# LAMB1 – Laminin subunit beta 1, Bos taurus

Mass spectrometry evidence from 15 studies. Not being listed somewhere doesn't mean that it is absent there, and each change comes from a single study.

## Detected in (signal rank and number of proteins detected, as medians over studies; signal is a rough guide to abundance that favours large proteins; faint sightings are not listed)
- anterior pituitary [no. 220 of 3800 (1 study)]
- testis [no. 460 of 4400 (1 study)]
- corpus luteum [no. 430 of 1700 (1 study)]
- skeletal muscle [no. 410 of 940 (1 study)]
- rumen epithelium [no. 850 of 3000 (1 study)]
- granulosa cells [no. 1000 of 4100 (1 study)]
- MDBK cells (Bos taurus with Caprine alphaherpesvirus 1) [no. 880 of 3100 (1 study)]
- MDBK cells [no. 900 of 3100 (1 study)]
- arcuate nucleus [no. 1100 of 4300 (1 study)]
- myoblasts [no. 1300 of 4800 (1 study)]
- kidney [no. 1600 of 5200 (1 study)]
- endometrial epithelial cells [no. 950 of 1700 (1 study)]
- blastocyst [no. 1100 of 2000 (1 study)]
- submandibular gland [no. 1500 of 3100 (1 study)]

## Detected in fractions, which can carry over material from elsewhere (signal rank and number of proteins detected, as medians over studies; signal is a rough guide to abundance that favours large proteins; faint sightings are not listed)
- oviduct, decellularized extracellular matrix [no. 170 of 2500 (1 study)]
- ovarian medulla, decellularized extracellular matrix [no. 190 of 2200 (1 study)]
- ovarian cortex, decellularized extracellular matrix [no. 200 of 1900 (1 study)]
- endometrium, decellularized extracellular matrix [no. 380 of 1900 (1 study)]
- heart, mitochondria [no. 860 of 3500 (1 study)]

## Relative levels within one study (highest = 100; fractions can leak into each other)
- oviduct decellularized extracellular matrix 100, ovarian medulla decellularized extracellular matrix 85, ovarian cortex decellularized extracellular matrix 76, endometrium decellularized extracellular matrix 27

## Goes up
- estrous cycle day >18 vs day 13-17 (regression) — corpus luteum of German Fleckvieh dairy cows — 1.9x (n=8)
- restricted feeding vs ad libitum feeding, both for 125 days — longissimus dorsi muscle of Holstein Friesian bulls — 1.6x (n=9)

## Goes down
- pregnancy month >7 vs month 1-2 — corpus luteum of German Fleckvieh dairy cows — 2.3x (n=8)

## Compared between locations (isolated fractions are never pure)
- endometrium vs oviduct — Bos taurus decellularized extracellular matrix — 3.7x lower (n=10)